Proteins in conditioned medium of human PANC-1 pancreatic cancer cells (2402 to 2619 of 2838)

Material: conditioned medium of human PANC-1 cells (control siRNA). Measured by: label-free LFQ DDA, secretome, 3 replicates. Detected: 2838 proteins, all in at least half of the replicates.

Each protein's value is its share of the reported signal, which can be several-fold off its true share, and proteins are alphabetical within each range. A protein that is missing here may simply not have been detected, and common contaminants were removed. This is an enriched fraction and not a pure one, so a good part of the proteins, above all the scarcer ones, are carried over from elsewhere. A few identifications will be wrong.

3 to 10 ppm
symbol	usual location
ABCF2	
ABI2	cytoplasm and nucleus
ABRAXAS2	cytoplasm and nucleus
ACYP2	
AIDA	
ANTXR1	cell membrane and cell projection
AP1S3	Golgi and cytoplasmic vesicle membrane
APOL2	cytoplasm
ARFGAP1	cytoplasm and Golgi
ARFGAP2	cytoplasm and Golgi
ARHGEF7	cell junction and focal adhesion
ARMC10	endoplasmic reticulum and mitochondrion
ARSB	lysosome and cell surface
ASDURF	cytoplasm
ASH2L	nucleus
ATL3	endoplasmic reticulum
ATP6V1E1	apical cell membrane and cytoplasmic vesicle
BABAM2	cytoplasm and nucleus
BCAT2	mitochondrion
BMP1	Golgi and secreted
C1GALT1C1	membrane
C1orf52	
C2orf69	mitochondrion
CALCOCO2	cytoplasm and perinuclear region
CAMK2D	cell membrane and sarcolemma
CAMSAP2	cytoplasm and cytoskeleton
CASP3	cytoplasm
CASP7	cytoplasm and cytosol
CAV1	Golgi and cell membrane
CCDC43	
CCDC91	membrane and Golgi
CCNK	nucleus
CD14	cell membrane and secreted
CDC40	nucleus
CDH1	cell junction and adherens junction
CDK5RAP3	endoplasmic reticulum and cytoplasm
CDKN2AIP	nucleus and nucleoplasm
CDON	cell membrane
CEMIP2	cell membrane
CHEK2	nucleus and pml body
CHST15	Golgi
CHST3	Golgi
CLMN	membrane
CLSTN3	postsynaptic cell membrane and endoplasmic reticulum
CNOT9	nucleus and cytoplasm
CNPY3	endoplasmic reticulum
COMMD3-BMI1	
COMMD4	cytoplasm and nucleus
CORO1A	cytoplasm and cytoskeleton
CPA4	secreted
CREB1	nucleus
CTNNB1	cytoplasm and nucleus
CTSF	lysosome
CWF19L1	
DBR1	nucleus
DCP1A	cytoplasm and p-body
DCTD	
DDX19A	cytoplasm and nucleus
DUSP12	nucleus and cytoplasm
EHBP1	cytoplasm and membrane
EIF2B5	cytoplasm and cytosol
EIF4E2	cytoplasm and p-body
EIF4EBP2	cytoplasm and nucleus
ELP1	cytoplasm and nucleus
ENOSF1	mitochondrion
ENY2	nucleus and nucleoplasm
EPS8	cytoplasm and cell cortex
ERRFI1	cytoplasm and cell membrane
ETFB	mitochondrion
EXOSC8	cytoplasm and nucleus
FAM20B	Golgi
FAM91A1	Golgi and cytoplasmic vesicle
FAM98A	
FKBP5	cytoplasm and nucleus
FLOT1	cell membrane and endosome
FLYWCH2	
FMNL2	cytoplasm
FMR1	cytoplasm and cytoplasmic ribonucleoprotein granule
FNBP1L	cytoplasm and cytoskeleton
FRYL	
GABPA	nucleus
GALC	lysosome
GGA3	Golgi and endosome membrane
GINS3	nucleus and chromosome
GIT1	cytoplasm and synapse
GLRX5	mitochondrion
GNAI3	cytoplasm and cell membrane
GYS1	
HEATR5B	cytoplasm and perinuclear region
HEXIM1	nucleus and cytoplasm
HNRNPH2	nucleus and nucleoplasm
IFIH1	cytoplasm and nucleus
IFIT1	cytoplasm
IGF2BP1	nucleus and cytoplasm
IGF2BP2	nucleus and cytoplasm
IGSF3	membrane
IMMT	mitochondrion
INPP1	
INTS14	nucleus
IREB2	cytoplasm
ITSN2	cytoplasm
JAM3	cell membrane and cell junction
K7ESF4	
KIAA1549	membrane and cell projection
LARP4	cytoplasm and stress granule
LMO7	
LRPAP1	rough endoplasmic reticulum lumen and endoplasmic reticulum
LUC7L	
M6PR	lysosome
MANEAL	Golgi
MATN3	secreted
METAP1	cytoplasm
MGAT4B	Golgi
MPST	cytoplasm and mitochondrion
MPZL1	membrane
MRTFB	nucleus
MVB12A	cytoplasm and nucleus
MYH14	
MYL6B	
MYO1E	cytoplasm and cytoskeleton
NAA20	cytoplasm and nucleus
NCAPG	nucleus and cytoplasm
NEK9	cytoplasm and nucleus
NFKB1	cytoplasm and nucleus
NFU1	mitochondrion and cytoplasm
NFYC	nucleus
NHP2	nucleus and nucleolus
NISCH	cell membrane and cytoplasm
NMI	cytoplasm and nucleus
NOL3	nucleus and nucleolus
NOP56	nucleus and nucleolus
NOP58	nucleus and nucleolus
NTAN1	cytoplasm
NUDT15	
NUDT16	nucleus and nucleoplasm
NUDT19	peroxisome
NUP62	nucleus and nuclear pore complex
OGT	nucleus and cytoplasm
PACSIN3	cytoplasm and cell membrane
PALM	cell membrane and cell projection
PCDHB8	cell membrane
PCID2	cytoplasm and nucleus
PCYT1A	cytoplasm and cytosol
PDXP	cytoplasm and cytosol
PGRMC2	membrane and nucleus
PKIB	
PKN2	cytoplasm and nucleus
POLR1D	nucleus and nucleolus
POLR2B	nucleus
PPA2	mitochondrion
PPIL3	
PPP2R5C	nucleus and chromosome
PRKCI	cytoplasm and membrane
PRP4K	nucleus and chromosome
PRPF40A	nucleus
PUS1	mitochondrion and nucleus
PUS7	nucleus
QKI	nucleus and cytoplasm
RABL6	cytoplasm and nucleus
RANBP9	cytoplasm and nucleus
RBBP5	nucleus
RBM17	nucleus
RBM26	
RIOX2	nucleus and nucleolus
RNF126	cytoplasm and nucleus
RNF214	
RPN1	endoplasmic reticulum and melanosome
RPP30	nucleus and nucleolus
RPRD1A	nucleus
RRM2B	cytoplasm and nucleus
RTCA	nucleus and nucleoplasm
S100A3	cytoplasm
SART1	nucleus
SCAF11	nucleus
SCLY	cytoplasm and cytosol
SCRIB	cell membrane and cell junction
SDF2	secreted
SEC14L2	cytoplasm and nucleus
SEC16A	endoplasmic reticulum and Golgi
SEC24D	cytoplasmic vesicle and copii-coated vesicle membrane
SLC12A2	basolateral cell membrane
SLC2A1	cell membrane and melanosome
SORD	mitochondrion and cell projection
SPARC	secreted and extracellular space
SPART	cytoplasm and midbody
SPDL1	cytoplasm and cytoskeleton
SPPL2A	late endosome membrane and lysosome
SRSF10	nucleus and cytoplasm
SRSF5	nucleus
SRXN1	cytoplasm
SSU72	nucleus and cytoplasm
STK26	cytoplasm and Golgi
STX6	Golgi and recycling endosome membrane
STX8	membrane
TBC1D13	membrane and cytoplasm
TBC1D23	Golgi and cytoplasmic vesicle
TIMM8B	mitochondrion
TM9SF2	endosome membrane and Golgi
TOX4	nucleus and chromosome
TRIAP1	mitochondrion
TSEN15	
TTC27	
TYMS	nucleus and cytoplasm
UBASH3B	cytoplasm and nucleus
UBE2C	
UHRF1	nucleus
UMPS	
URI1	nucleus and cytoplasm
VIRMA	nucleus and nucleoplasm
VPS25	cytoplasm and endosome membrane
VPS35L	membrane and endosome
WDR45B	preautophagosomal structure and lysosome
WDR48	nucleus and cytoplasm
WIPF2	cytoplasm and cytoskeleton
XRCC4	nucleus and chromosome
ZC3H4	chromosome
ZFPL1	Golgi
ZG16B	secreted and cytoplasm